Title: VLE1 (Sporangin___(1 of 13) 3.4.21.62 - Subtilisin) in Chlamydomonas reinhardtii

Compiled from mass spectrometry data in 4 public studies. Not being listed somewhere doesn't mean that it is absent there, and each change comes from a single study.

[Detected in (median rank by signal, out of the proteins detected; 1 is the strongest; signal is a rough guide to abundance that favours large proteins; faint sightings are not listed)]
- cultured cells: no. 1600 of 3300 (2 studies, 1600 to 1700)

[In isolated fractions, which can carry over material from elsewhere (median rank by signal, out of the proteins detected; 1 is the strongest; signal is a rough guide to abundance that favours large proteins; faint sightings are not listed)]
- cilia: no. 120 of 940 (1 study)

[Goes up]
- Chlamydomonas reinhardtii cells grown photoautotrophically in TP medium (strains CC-124, CC-125 and CC-4375 IFT46::YFP); high light for 24 h vs normal light: 1.9× (n=12)